# fadB (Fatty acid oxidation complex subunit alpha) in Pseudomonas putida

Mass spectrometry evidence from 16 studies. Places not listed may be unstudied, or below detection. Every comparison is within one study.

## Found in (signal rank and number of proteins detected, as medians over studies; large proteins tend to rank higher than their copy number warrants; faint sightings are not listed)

- cultured cells: rank 430 of 2000 (16 studies, middle half 330 to 560)

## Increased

- engineered Pseudomonas putida KT2440 strain 2162 cells; gacA deletion vs parent strain: 1.6-fold (n=4)
- engineered Pseudomonas putida KT2440 strain grown in M9 minimal medium; L-malate added to D-alanine vs D-alanine alone: 1.7-fold (n=3)
- Pseudomonas putida KT2440 strain HGL0496 cultured in M9 glucose medium; isoprenol vs no isoprenol: 2.9-fold (n=3)
- Pseudomonas putida KT2440 strain HGL0500 cultured in M9 glucose medium; isoprenol vs no isoprenol: 2.8-fold (n=3)
- Pseudomonas putida KT2440 strain HGL0638 cultured in M9 glucose medium; isoprenol vs no isoprenol: 1.7-fold (n=3)
- Pseudomonas putida KT2440 strain HGL0640 cultured in M9 glucose medium; isoprenol vs no isoprenol: 2-fold (n=3)
- Pseudomonas putida KT2440 wild-type strain cultures; acetate vs glucose as carbon source: 2.8-fold (n=3)
- Pseudomonas putida KT2440 wild-type cells carrying plasmid pTE518; 2 g/L isoprenol vs glucose: 1.7-fold (n=2)
- Pseudomonas putida KT2440 engineered strain 2595; 48 h vs 8 h in tubes: 2-fold (n=3)
- Pseudomonas putida KT2440 cultures carrying CRISPRi gRNA arrays; CRISPRi PP_0368/PP_0528 array vs control strain: 3.5-fold (n=3)
- Pseudomonas putida KT2440 cultures carrying CRISPRi gRNA arrays; CRISPRi PP_0368/PP_0812/PP_1769 array vs control strain: 2.7-fold (n=3)
- Pseudomonas putida KT2440 cultures carrying CRISPRi gRNA arrays; CRISPRi PP_0368/PP_0815/PP_1317 array vs control strain: 3.8-fold (n=3)
- Pseudomonas putida KT2440 CRISPRi strains engineered for isoprenol production; CRISPRi PP_0368+PP_0437 vs control strain: 2.9-fold (n=3)
- Pseudomonas putida KT2440 CRISPRi strains engineered for isoprenol production; CRISPRi PP_0368+PP_0528+PP_0812 vs control strain: 2.6-fold (n=3)
- Pseudomonas putida KT2440 CRISPRi strains engineered for isoprenol production; CRISPRi PP_0368+PP_0751+PP_0812+PP_0815 vs control strain: 1.9-fold (n=3)
- Pseudomonas putida KT2440 CRISPRi strains engineered for isoprenol production; CRISPRi PP_0368+PP_0751+PP_0812 vs control strain: 2.1-fold (n=3); this study has 5 more such comparisons
- Pseudomonas putida KT2440 engineered strains for isoprenol production; CRISPRi array targeting PP_0368, PP_0528, PP_0751, PP_0815 vs control strain: 3.3-fold (n=3)
- genome-reduced Pseudomonas putida KT2440 SEM1.4 cells grown on acetate minimal medium; gacA E197K and fabB L77P double mutant vs parental strain, both grown in 100 mM acetate: 1.6-fold (n=4)

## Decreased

- cells of engineered Pseudomonas putida KT2440 strains; high sugar mixture vs glucose minimal medium, evolved strain LSM1: 1.6-fold (n=4)
- Pseudomonas putida KT2440 isoprenol-producing CRISPRi strains; CRISPRi of PP_0813, PP_0814, PP_1769 vs control strain: 1.5-fold (n=3)
- Pseudomonas putida KT2440 CRISPRi strains engineered for isoprenol production; CRISPRi PP_0368+PP_0812+PP_0815+PP_2136 vs control strain: 30-fold (n=3)
- Pseudomonas putida KT2440 CRISPRi strains engineered for isoprenol production; CRISPRi PP_0751+PP_2136 vs control strain: 11-fold (n=3)
- Pseudomonas putida KT2440 CRISPRi strains engineered for isoprenol production; CRISPRi PP_0812+PP_0815+PP_2136 vs control strain: 35-fold (n=3)